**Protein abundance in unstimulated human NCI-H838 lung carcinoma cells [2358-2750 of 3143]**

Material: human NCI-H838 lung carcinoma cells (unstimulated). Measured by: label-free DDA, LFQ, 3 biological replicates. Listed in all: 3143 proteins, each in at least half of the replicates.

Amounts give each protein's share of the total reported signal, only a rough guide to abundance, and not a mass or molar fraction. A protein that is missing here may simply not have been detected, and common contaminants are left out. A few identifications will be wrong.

DHCR24 (Delta(24)-sterol reductase): 19 ppm; WIPI2 (WD repeat domain phosphoinositide-interacting protein 2): 19 ppm; CHP1 (Calcineurin B homologous protein 1): 19 ppm; PRXL2A (Peroxiredoxin-like 2A): 19 ppm; STAT5B (Signal transducer and activator of transcription 5B): 19 ppm; ZC3H14 (Zinc finger CCCH domain-containing protein 14): 19 ppm; SCAMP2 (Secretory carrier-associated membrane protein 2): 19 ppm; DENND5B (DENN domain-containing protein 5B): 19 ppm; RAP2B (Ras-related protein Rap-2b): 19 ppm; PLS1 (Plastin-1): 19 ppm; XRN1 (5'-3' exoribonuclease 1): 19 ppm; UTP18 (U3 small nucleolar RNA-associated protein 18 homolog): 19 ppm; PTK2 (Focal adhesion kinase 1): 19 ppm; PUM3 (Pumilio homolog 3): 19 ppm; CYB5R1 (NADH-cytochrome b5 reductase 1): 19 ppm; ATP6V0D1 (V-type proton ATPase subunit d 1): 19 ppm; ARMCX3 (Armadillo repeat-containing X-linked protein 3): 19 ppm; MRPS25 (Small ribosomal subunit protein mS25): 19 ppm; EXOC8 (Exocyst complex component 8): 19 ppm; SNRPB2 (U2 small nuclear ribonucleoprotein B''): 19 ppm; PPOX (Protoporphyrinogen oxidase): 19 ppm; LYN (Tyrosine-protein kinase Lyn): 19 ppm; SCO2 (Protein SCO2 homolog, mitochondrial): 18 ppm, detected in 2 of 3.
PARN (Poly(A)-specific ribonuclease PARN): 18 ppm; LSM3 (U6 snRNA-associated Sm-like protein LSm3): 18 ppm; PLPBP (Pyridoxal phosphate homeostasis protein): 18 ppm; HSPA4L (Heat shock 70 kDa protein 4L): 18 ppm; PPP1CC (Serine/threonine-protein phosphatase PP1-gamma catalytic subunit): 18 ppm; GSTM4 (Glutathione S-transferase Mu 4): 18 ppm; LAMB1 (Laminin subunit beta-1): 18 ppm; FASTKD5 (FAST kinase domain-containing protein 5, mitochondrial): 18 ppm; CPPED1 (Serine/threonine-protein phosphatase CPPED1): 18 ppm, detected in 2 of 3; WDR33 (pre-mRNA 3' end processing protein WDR33): 18 ppm; RAB43 (Ras-related protein Rab-43): 18 ppm, detected in 2 of 3; ANKMY2 (Ankyrin repeat and MYND domain-containing protein 2): 18 ppm; SDC4 (Syndecan-4): 18 ppm; PRKACA (cAMP-dependent protein kinase catalytic subunit alpha): 18 ppm; GFM2 (Ribosome-releasing factor 2, mitochondrial): 18 ppm; CCDC51 (Mitochondrial potassium channel): 18 ppm; RBM10 (RNA-binding protein 10): 18 ppm; ADO (2-aminoethanethiol dioxygenase): 18 ppm; ORC3 (Origin recognition complex subunit 3): 18 ppm; DHRS7 (Dehydrogenase/reductase SDR family member 7): 18 ppm; TIGAR (Fructose-2,6-bisphosphatase TIGAR): 18 ppm; PPM1F (Protein phosphatase 1F): 18 ppm; PPP1R11 (E3 ubiquitin-protein ligase PPP1R11): 18 ppm.
SLC39A10 (Zinc transporter ZIP10): 18 ppm; FLAD1 (FAD synthase): 18 ppm; ASNS (Asparagine synthetase [glutamine-hydrolyzing]): 18 ppm; PWP1 (Periodic tryptophan protein 1 homolog): 18 ppm; ELOA (Elongin-A): 18 ppm; LARP7 (La-related protein 7): 18 ppm; UBE2E1/UBE2E3 (Ubiquitin-conjugating enzyme E2 E1): 18 ppm; SF3B6 (Splicing factor 3B subunit 6): 18 ppm; EPM2AIP1 (EPM2A-interacting protein 1): 18 ppm; GTF2E1 (General transcription factor IIE subunit 1): 18 ppm, detected in 2 of 3; SLC25A20 (Mitochondrial carnitine/acylcarnitine carrier protein): 18 ppm; MAIP1 (m-AAA protease-interacting protein 1, mitochondrial): 18 ppm; PNKP (Bifunctional polynucleotide phosphatase/kinase): 18 ppm; MIA3 (Transport and Golgi organization protein 1 homolog): 18 ppm; FASTKD2 (FAST kinase domain-containing protein 2, mitochondrial): 18 ppm; TOP2A (DNA topoisomerase 2-alpha): 17 ppm; GPHN (Gephyrin): 17 ppm; KLC2 (Kinesin light chain 2): 17 ppm; BYSL (Bystin): 17 ppm; TAMM41 (Phosphatidate cytidylyltransferase, mitochondrial): 17 ppm; BRCC3 (Lys-63-specific deubiquitinase BRCC36): 17 ppm, detected in 2 of 3; TRMT61A (tRNA (adenine(58)-N(1))-methyltransferase catalytic subunit TRMT61A): 17 ppm; GLA (Alpha-galactosidase A): 17 ppm.
DDX56 (Probable ATP-dependent RNA helicase DDX56): 17 ppm; APP (Amyloid-beta precursor protein): 17 ppm, detected in 2 of 3; SPATS2L (SPATS2-like protein): 17 ppm; RAB22A (Ras-related protein Rab-22A): 17 ppm; UBE3C (Ubiquitin-protein ligase E3C): 17 ppm; OGFR (Opioid growth factor receptor): 17 ppm; ARL2 (ADP-ribosylation factor-like protein 2): 17 ppm; PSMG3 (Proteasome assembly chaperone 3): 17 ppm; PACSIN3 (Protein kinase C and casein kinase substrate in neurons protein 3): 17 ppm; UBAP2 (Ubiquitin-associated protein 2): 17 ppm; PRKCI (Protein kinase C iota type): 17 ppm; APLP2 (Amyloid beta precursor like protein 2): 17 ppm; EEFSEC (Selenocysteine-specific elongation factor): 17 ppm; EEF2K (Eukaryotic elongation factor 2 kinase): 17 ppm; CAB39 (Calcium-binding protein 39): 17 ppm; TAGLN (Transgelin): 17 ppm, detected in 2 of 3; AATF (Protein AATF): 17 ppm; TPP1 (Tripeptidyl-peptidase 1): 17 ppm; MYL9 (Myosin regulatory light polypeptide 9): 17 ppm; MRPS31 (Small ribosomal subunit protein mS31): 17 ppm; SHPK (Sedoheptulokinase): 17 ppm; RPAP3 (RNA polymerase II-associated protein 3): 17 ppm; CD70 (CD70 antigen): 17 ppm.
USP4 (Ubiquitin carboxyl-terminal hydrolase 4): 17 ppm; CNOT3 (CCR4-NOT transcription complex subunit 3): 17 ppm; YIPF5 (Protein YIPF5): 17 ppm; RPRD2 (Regulation of nuclear pre-mRNA domain-containing protein 2): 17 ppm; DTX3L (E3 ubiquitin-protein ligase DTX3L): 17 ppm; NOB1 (RNA-binding protein NOB1): 17 ppm; ARHGAP17 (Rho GTPase-activating protein 17): 17 ppm; UBE2A (Ubiquitin-conjugating enzyme E2 A): 17 ppm; FOXK1 (Forkhead box protein K1): 17 ppm; SMNDC1 (Survival of motor neuron-related-splicing factor 30): 17 ppm; QTRT2 (Queuine tRNA-ribosyltransferase accessory subunit 2): 17 ppm; RSF1 (Remodeling and spacing factor 1): 16 ppm; CBFB (Core-binding factor subunit beta): 16 ppm; RIMOC1 (RAB7A-interacting MON1-CCZ1 complex subunit 1): 16 ppm; TTC27 (Tetratricopeptide repeat protein 27): 16 ppm; GPN1 (GPN-loop GTPase 1): 16 ppm; VCPIP1 (Deubiquitinating protein VCPIP1): 16 ppm; RRP15 (RRP15-like protein): 16 ppm; PSMG2 (Proteasome assembly chaperone 2): 16 ppm; DERL2 (Derlin-2): 16 ppm, detected in 2 of 3; FYTTD1 (UAP56-interacting factor): 16 ppm; PTRH2 (Peptidyl-tRNA hydrolase 2, mitochondrial): 16 ppm, detected in 2 of 3; DNAJA3 (DnaJ homolog subfamily A member 3, mitochondrial): 16 ppm.
WDR70 (WD repeat-containing protein 70): 16 ppm; DNM1 (Dynamin-1): 16 ppm; TMX3 (Protein disulfide-isomerase TMX3): 16 ppm, detected in 2 of 3; MRPL48 (Large ribosomal subunit protein mL48): 16 ppm; INPP1 (Inositol polyphosphate 1-phosphatase): 16 ppm; MRPL1 (Large ribosomal subunit protein uL1m): 16 ppm; CPA4 (Carboxypeptidase A4): 16 ppm; CTBS (Di-N-acetylchitobiase): 16 ppm; WARS2 (Tryptophan--tRNA ligase, mitochondrial): 16 ppm; RNF40 (E3 ubiquitin-protein ligase BRE1B): 16 ppm; ACTR10 (Actin-related protein 10): 16 ppm; ISOC1 (Isochorismatase domain-containing protein 1): 16 ppm; PANK4 (4'-phosphopantetheine phosphatase): 16 ppm; FN1 (Fibronectin): 16 ppm; OPLAH (5-oxoprolinase): 16 ppm, detected in 2 of 3; PTPN12 (Tyrosine-protein phosphatase non-receptor type 12): 16 ppm; TAPBP (Tapasin): 16 ppm, detected in 2 of 3; TMEM245 (Transmembrane protein 245): 16 ppm; TUSC3 (Dolichyl-diphosphooligosaccharide--protein glycosyltransferase subunit TUSC3): 16 ppm; CD2BP2 (CD2 antigen cytoplasmic tail-binding protein 2): 16 ppm; EDC3 (Enhancer of mRNA-decapping protein 3): 16 ppm; EXOSC9 (Exosome complex component RRP45): 16 ppm; ZC3H4 (Zinc finger CCCH domain-containing protein 4): 16 ppm.
COL12A1 (Collagen alpha-1(XII) chain): 16 ppm, detected in 2 of 3; SCYL2 (SCY1-like protein 2): 16 ppm; SMAP1 (Stromal membrane-associated protein 1): 16 ppm; UTP15 (U3 small nucleolar RNA-associated protein 15 homolog): 16 ppm; MMUT (Methylmalonyl-CoA mutase, mitochondrial): 16 ppm; SMARCA4 (SWI/SNF-related matrix-associated actin-dependent regulator of chromatin subfamily A member 4): 16 ppm, detected in 2 of 3; RBM47 (RNA-binding protein 47): 16 ppm; MAN1B1 (Endoplasmic reticulum mannosyl-oligosaccharide 1,2-alpha-mannosidase): 16 ppm; TRIM33 (E3 ubiquitin-protein ligase TRIM33): 16 ppm; EHBP1L1 (EH domain-binding protein 1-like protein 1): 16 ppm; RPRD1B (Regulation of nuclear pre-mRNA domain-containing protein 1B): 16 ppm; NUDCD2 (NudC domain-containing protein 2): 16 ppm; GATAD2B (Transcriptional repressor p66-beta): 15 ppm; HEBP1 (Heme-binding protein 1): 15 ppm; NUP188 (Nucleoporin NUP188): 15 ppm; MAN2A1 (Alpha-mannosidase 2): 15 ppm; NDUFB3 (NADH dehydrogenase [ubiquinone] 1 beta subcomplex subunit 3): 15 ppm; COMMD3 (COMM domain-containing protein 3): 15 ppm; MRPL47 (Large ribosomal subunit protein uL29m): 15 ppm; WASL (Actin nucleation-promoting factor WASL): 15 ppm; ELP1 (Elongator complex protein 1): 15 ppm; TMEM201 (Transmembrane protein 201): 15 ppm, detected in 2 of 3; QRICH1 (Transcriptional regulator QRICH1): 15 ppm.
FNBP1L (Formin-binding protein 1-like): 15 ppm; RMDN3 (Regulator of microtubule dynamics protein 3): 15 ppm; MFSD10 (Major facilitator superfamily domain-containing protein 10): 15 ppm; LZIC (Protein LZIC): 15 ppm; BET1 (BET1 homolog): 15 ppm; CD276 (CD276 antigen): 15 ppm; DENR (Density-regulated protein): 15 ppm; TBCD (Tubulin-specific chaperone D): 15 ppm; DNPH1 (5-hydroxymethyl-dUMP N-hydrolase): 15 ppm, detected in 2 of 3; ADPRS (ADP-ribosylhydrolase ARH3): 15 ppm; ASCC2 (Activating signal cointegrator 1 complex subunit 2): 15 ppm; YAP1 (Transcriptional coactivator YAP1): 15 ppm; THOC5 (THO complex subunit 5): 15 ppm; MAPK14 (Mitogen-activated protein kinase 14): 15 ppm; GPX8 (Probable glutathione peroxidase 8): 15 ppm; YTHDC1 (YTH domain-containing protein 1): 15 ppm; MRPL44 (Large ribosomal subunit protein mL44): 15 ppm; NCBP2 (Nuclear cap-binding protein subunit 2): 15 ppm; RTL8C/RTL8B (Retrotransposon Gag-like protein 8C): 15 ppm; ANKRD28 (Serine/threonine-protein phosphatase 6 regulatory ankyrin repeat subunit A): 15 ppm; NUDT1 (Oxidized purine nucleoside triphosphate hydrolase): 15 ppm; VIPAS39 (Spermatogenesis-defective protein 39 homolog): 15 ppm; VPS16 (Vacuolar protein sorting-associated protein 16 homolog): 15 ppm.
NARS2 (Asparaginyl-tRNA synthetase): 15 ppm; ZW10 (Centromere/kinetochore protein zw10 homolog): 15 ppm; MRPS7 (Small ribosomal subunit protein uS7m): 15 ppm, detected in 2 of 3; HARS2 (Histidine--tRNA ligase, mitochondrial): 15 ppm; STK38 (Serine/threonine-protein kinase 38): 15 ppm, detected in 2 of 3; SNX21 (Sorting nexin-21): 15 ppm; PAWR (PRKC apoptosis WT1 regulator protein): 15 ppm; CCDC50 (Coiled-coil domain-containing protein 50): 15 ppm; H2BC21/H2BC3/H2BC17/… (Histone H2B type 2-E): 15 ppm, detected in 2 of 3; DCXR (L-xylulose reductase): 15 ppm; LGALS3BP (Galectin-3-binding protein): 15 ppm; GCC2 (GRIP and coiled-coil domain-containing protein 2): 15 ppm; TM9SF3 (Transmembrane 9 superfamily member 3): 15 ppm; MRPL23 (Large ribosomal subunit protein uL23m): 15 ppm; PTER (N-acetyltaurine hydrolase): 15 ppm; GOLGA5 (Golgin subfamily A member 5): 15 ppm; RBFOX2/RBFOX1 (RNA binding protein fox-1 homolog 2): 15 ppm; EXOC3 (Exocyst complex component 3): 15 ppm; USP24 (Ubiquitin carboxyl-terminal hydrolase 24): 15 ppm; DNAJC5 (DnaJ homolog subfamily C member 5): 15 ppm; ARFIP1 (Arfaptin-1): 15 ppm, detected in 2 of 3; ADISSP (Adipose-secreted signaling protein): 15 ppm, detected in 2 of 3; MRPS34 (Small ribosomal subunit protein mS34): 15 ppm.
AHCTF1 (Protein ELYS): 15 ppm; KDM3B (Lysine-specific demethylase 3B): 15 ppm; NDUFA12 (NADH dehydrogenase [ubiquinone] 1 alpha subcomplex subunit 12): 15 ppm; OXSM (3-oxoacyl-[acyl-carrier-protein] synthase, mitochondrial): 15 ppm; SPTLC2 (Serine palmitoyltransferase 2): 14 ppm; SETD3 (Actin-histidine N-methyltransferase): 14 ppm; RTN3 (Reticulon-3): 14 ppm, detected in 2 of 3; LARS2 (Leucine--tRNA ligase, mitochondrial): 14 ppm; CTH (Cystathionine gamma-lyase): 14 ppm; COIL (Coilin): 14 ppm; NUP85 (Nuclear pore complex protein Nup85): 14 ppm; CISD2 (CDGSH iron-sulfur domain-containing protein 2): 14 ppm, detected in 2 of 3; CA13 (Carbonic anhydrase 13): 14 ppm; MTPAP (Poly(A) RNA polymerase, mitochondrial): 14 ppm; STK38L (Serine/threonine-protein kinase 38-like): 14 ppm; IST1 (IST1 homolog): 14 ppm; MRI1 (Methylthioribose-1-phosphate isomerase): 14 ppm; MBNL1 (Muscleblind-like protein 1): 14 ppm, detected in 2 of 3; FDFT1 (Squalene synthase): 14 ppm; GTF3C1 (General transcription factor 3C polypeptide 1): 14 ppm; AK4 (Adenylate kinase 4, mitochondrial): 14 ppm, detected in 2 of 3; PHLDB1 (Pleckstrin homology-like domain family B member 1): 14 ppm, detected in 2 of 3; STK10 (Serine/threonine-protein kinase 10): 14 ppm.
ALKBH5 (RNA demethylase ALKBH5): 14 ppm; TCIRG1 (V-type proton ATPase 116 kDa subunit a 3): 14 ppm; VPS18 (Vacuolar protein sorting-associated protein 18 homolog): 14 ppm; PPP1R3D (Protein phosphatase 1 regulatory subunit 3D): 14 ppm, detected in 2 of 3; RCC1L (RCC1-like G exchanging factor-like protein): 14 ppm; DNAJB2 (DnaJ homolog subfamily B member 2): 14 ppm, detected in 2 of 3; ZC3H18 (Zinc finger CCCH domain-containing protein 18): 14 ppm, detected in 2 of 3; VRK1 (Serine/threonine-protein kinase VRK1): 14 ppm, detected in 2 of 3; NAT14 (Probable N-acetyltransferase 14): 14 ppm; UTP20 (Small subunit processome component 20 homolog): 14 ppm; LIN28B (Protein lin-28 homolog B): 14 ppm; GNAI1 (Guanine nucleotide-binding protein G(i) subunit alpha-1): 14 ppm; BABAM2 (BRISC and BRCA1-A complex member 2): 14 ppm; SMARCB1 (SWI/SNF-related matrix-associated actin-dependent regulator of chromatin subfamily B member 1): 14 ppm; MRPL19 (Large ribosomal subunit protein bL19m): 14 ppm; RUFY1 (RUN and FYVE domain-containing protein 1): 14 ppm; ARMC6 (Armadillo repeat-containing protein 6): 14 ppm; NELFCD (Negative elongation factor C/D): 14 ppm; DHX16 (Pre-mRNA-splicing factor ATP-dependent RNA helicase DHX16): 14 ppm; MRPS30 (Large ribosomal subunit protein mL65): 14 ppm; PEG10 (Retrotransposon-derived protein PEG10): 14 ppm, detected in 2 of 3; MRPL28 (Large ribosomal subunit protein bL28m): 14 ppm; CTNNB1 (Catenin beta-1): 14 ppm, detected in 2 of 3.
ADA (Adenosine deaminase): 14 ppm; NDUFA4 (Cytochrome c oxidase subunit NDUFA4): 14 ppm, detected in 2 of 3; CSRP2 (Cysteine and glycine-rich protein 2): 14 ppm, detected in 2 of 3; QSOX2 (Sulfhydryl oxidase 2): 14 ppm; RAB3D (Ras-related protein Rab-3D): 14 ppm; SUMO3 (Small ubiquitin-related modifier 3): 14 ppm, detected in 2 of 3; EIPR1 (EARP and GARP complex-interacting protein 1): 13 ppm; NOL11 (Nucleolar protein 11): 13 ppm; FECH (Ferrochelatase, mitochondrial): 13 ppm; NTMT1 (N-terminal Xaa-Pro-Lys N-methyltransferase 1): 13 ppm; RALGAPB (Ral GTPase-activating protein subunit beta): 13 ppm; TMEM70 (Transmembrane protein 70, mitochondrial): 13 ppm, detected in 2 of 3; ITSN1 (Intersectin-1): 13 ppm; SLC35B2 (Adenosine 3'-phospho 5'-phosphosulfate transporter 1): 13 ppm; MTIF2 (Translation initiation factor IF-2, mitochondrial): 13 ppm; SUN2 (SUN domain-containing protein 2): 13 ppm; NCK1 (SH2/SH3 adapter protein NCK1): 13 ppm; AFDN (Afadin): 13 ppm; PPP2R5C (Serine/threonine-protein phosphatase 2A 56 kDa regulatory subunit gamma isoform): 13 ppm; ARRB1 (Beta-arrestin-1): 13 ppm, detected in 2 of 3; ARHGAP35 (Rho GTPase-activating protein 35): 13 ppm; FNTA (Protein farnesyltransferase/geranylgeranyltransferase type-1 subunit alpha): 13 ppm; PREPL (Prolyl endopeptidase-like): 13 ppm.
FAM114A2 (Protein FAM114A2): 13 ppm; TPRKB (EKC/KEOPS complex subunit TPRKB): 13 ppm; SLC7A1 (High affinity cationic amino acid transporter 1): 13 ppm; POLD1 (DNA polymerase delta catalytic subunit): 13 ppm; AUP1 (Lipid droplet-regulating VLDL assembly factor AUP1): 13 ppm; EXOSC8 (Exosome complex component RRP43): 13 ppm; PCYT2 (Ethanolamine-phosphate cytidylyltransferase): 13 ppm; BCKDHA (2-oxoisovalerate dehydrogenase subunit alpha, mitochondrial): 13 ppm; TAOK1 (Serine/threonine-protein kinase TAO1): 13 ppm; CFAP20 (Cilia- and flagella-associated protein 20): 13 ppm; LANCL1 (Glutathione S-transferase LANCL1): 13 ppm; ABLIM1 (Actin-binding LIM protein 1): 13 ppm; HEATR5A (HEAT repeat-containing protein 5A): 13 ppm; TNFAIP2 (Tumor necrosis factor alpha-induced protein 2): 13 ppm; ECHDC1 (Ethylmalonyl-CoA decarboxylase): 13 ppm; CHMP1A (Charged multivesicular body protein 1a): 13 ppm; INTS14 (Integrator complex subunit 14): 13 ppm; FUCA1 (Tissue alpha-L-fucosidase): 13 ppm; GAN (Gigaxonin): 13 ppm, detected in 2 of 3; PRAF2 (PRA1 family protein 2): 13 ppm, detected in 2 of 3; DPP9 (Dipeptidyl peptidase 9): 13 ppm; KIFBP (KIF-binding protein): 13 ppm, detected in 2 of 3; BAG5 (BAG family molecular chaperone regulator 5): 13 ppm.
HAGH (Hydroxyacylglutathione hydrolase, mitochondrial): 13 ppm; CTPS2 (CTP synthase 2): 13 ppm; UBQLN4 (Ubiquilin-4): 13 ppm; RNF14 (E3 ubiquitin-protein ligase RNF14): 13 ppm; SMARCE1 (SWI/SNF-related matrix-associated actin-dependent regulator of chromatin subfamily E member 1): 13 ppm; ACSL1 (Long-chain-fatty-acid--CoA ligase 1): 13 ppm; SEZ6L2 (Seizure 6-like protein 2): 13 ppm; ZFYVE16 (Zinc finger FYVE domain-containing protein 16): 13 ppm; NOC4L (Nucleolar complex protein 4 homolog): 13 ppm; NUMBL (Numb-like protein): 13 ppm; EOGT (EGF domain-specific O-linked N-acetylglucosamine transferase): 13 ppm; KIF21A (Kinesin-like protein KIF21A): 13 ppm; OS9 (Protein OS-9): 13 ppm; HMGCL (Hydroxymethylglutaryl-CoA lyase, mitochondrial): 13 ppm, detected in 2 of 3; IKBIP (Inhibitor of nuclear factor kappa-B kinase-interacting protein): 13 ppm; SMARCA2 (SWI/SNF-related matrix-associated actin-dependent regulator of chromatin subfamily A member 2): 13 ppm; OGFOD1 (Prolyl 3-hydroxylase OGFOD1): 13 ppm; EMC3 (ER membrane protein complex subunit 3): 13 ppm; LSM14A (Protein LSM14 homolog A): 13 ppm, detected in 2 of 3; TCP11L1 (T-complex protein 11-like protein 1): 13 ppm; FUCA2 (Plasma alpha-L-fucosidase): 13 ppm; TOLLIP (Toll-interacting protein): 13 ppm; AKT1 (RAC-alpha serine/threonine-protein kinase): 12 ppm.
ZCCHC8 (Zinc finger CCHC domain-containing protein 8): 12 ppm; NKIRAS2 (NF-kappa-B inhibitor-interacting Ras-like protein 2): 12 ppm; HHIPL2 (HHIP-like protein 2): 12 ppm; UBE2Q1 (Ubiquitin-conjugating enzyme E2 Q1): 12 ppm; EPHA2 (Ephrin type-A receptor 2): 12 ppm; THUMPD1 (THUMP domain-containing protein 1): 12 ppm; MTX2 (Metaxin-2): 12 ppm, detected in 2 of 3; RPAP1 (RNA polymerase II-associated protein 1): 12 ppm; NIPSNAP2 (Protein NipSnap homolog 2): 12 ppm, detected in 2 of 3; CSNK1D/CSNK1E (Casein kinase I isoform delta): 12 ppm; MAGEA1 (Melanoma-associated antigen 1): 12 ppm; METTL13 (eEF1A lysine and N-terminal methyltransferase): 12 ppm; DDX41 (Probable ATP-dependent RNA helicase DDX41): 12 ppm; WNK1 (Serine/threonine-protein kinase WNK1): 12 ppm; DERA (Deoxyribose-phosphate aldolase): 12 ppm; SDSL (Serine dehydratase-like): 12 ppm; GTF3C3 (General transcription factor 3C polypeptide 3): 12 ppm; ARIH1 (E3 ubiquitin-protein ligase ARIH1): 12 ppm; DPY19L1 (Protein C-mannosyl-transferase DPY19L1): 12 ppm, detected in 2 of 3; SERINC1 (Serine incorporator 1): 12 ppm; FAM91A1 (Protein FAM91A1): 12 ppm; SIN3A (Paired amphipathic helix protein Sin3a): 12 ppm; PRRC2A (Protein PRRC2A): 12 ppm.
MRPL41 (Large ribosomal subunit protein mL41): 12 ppm; BCS1L (Mitochondrial chaperone BCS1): 12 ppm; COQ8B (Atypical kinase COQ8B, mitochondrial): 12 ppm; LIMCH1 (LIM and calponin homology domains-containing protein 1): 12 ppm; MDC1 (Mediator of DNA damage checkpoint protein 1): 12 ppm; ALAD (Delta-aminolevulinic acid dehydratase): 12 ppm, detected in 2 of 3; FTSJ1 (tRNA (cytidine(32)/guanosine(34)-2'-O)-methyltransferase): 12 ppm, detected in 2 of 3; SHOC2 (Leucine-rich repeat protein SHOC-2): 12 ppm; HTT (Huntingtin): 12 ppm; CHID1 (Chitinase domain-containing protein 1): 12 ppm; ACP2 (Lysosomal acid phosphatase): 12 ppm; PCIF1 (mRNA (2'-O-methyladenosine-N(6)-)-methyltransferase): 12 ppm; LSM6 (U6 snRNA-associated Sm-like protein LSm6): 12 ppm; LZTFL1 (Leucine zipper transcription factor-like protein 1): 12 ppm, detected in 2 of 3; NUP50 (Nuclear pore complex protein Nup50): 12 ppm; TRMT1L (tRNA (guanine(27)-N(2))-dimethyltransferase): 12 ppm; DHFR (Dihydrofolate reductase): 12 ppm; MSTO1 (Protein misato homolog 1): 12 ppm; TUBGCP2 (Gamma-tubulin complex component 2): 12 ppm; MRPL40 (Large ribosomal subunit protein mL40): 11 ppm; CD9 (CD9 antigen): 11 ppm, detected in 2 of 3; MON2 (Protein MON2 homolog): 11 ppm; SLC12A4 (Solute carrier family 12 member 4): 11 ppm.
TFB2M (Dimethyladenosine transferase 2, mitochondrial): 11 ppm; TMEM65 (Transmembrane protein 65): 11 ppm; BUD31 (Protein BUD31 homolog): 11 ppm; HLTF (Helicase-like transcription factor): 11 ppm; FGD4 (FYVE, RhoGEF and PH domain-containing protein 4): 11 ppm; ATP2B4 (Plasma membrane calcium-transporting ATPase 4): 11 ppm; TPBG (Trophoblast glycoprotein): 11 ppm; MLLT11 (Protein AF1q): 11 ppm, detected in 2 of 3; GRPEL1 (GrpE protein homolog 1, mitochondrial): 11 ppm, detected in 2 of 3; MRPL22 (Large ribosomal subunit protein uL22m): 11 ppm; MRPL38 (Large ribosomal subunit protein mL38): 11 ppm; CHMP2B (Charged multivesicular body protein 2b): 11 ppm; VPS25 (Vacuolar protein-sorting-associated protein 25): 11 ppm; EGLN1 (Egl nine homolog 1): 11 ppm; SH3PXD2B (SH3 and PX domain-containing protein 2B): 11 ppm, detected in 2 of 3; HIGD1A/HIGD1C (HIG1 domain family member 1A, mitochondrial): 11 ppm; TM9SF1 (Transmembrane 9 superfamily member 1): 11 ppm; ARK2N (Protein ARK2N): 11 ppm; MED4 (Mediator of RNA polymerase II transcription subunit 4): 11 ppm; AARSD1 (Alanyl-tRNA editing protein Aarsd1): 11 ppm; GAK (Cyclin-G-associated kinase): 11 ppm; UQCRB (Cytochrome b-c1 complex subunit 7): 11 ppm, detected in 2 of 3; PRCC (Proline-rich protein PRCC): 11 ppm.
NISCH (Nischarin): 11 ppm; PPIG (Peptidyl-prolyl cis-trans isomerase G): 11 ppm, detected in 2 of 3.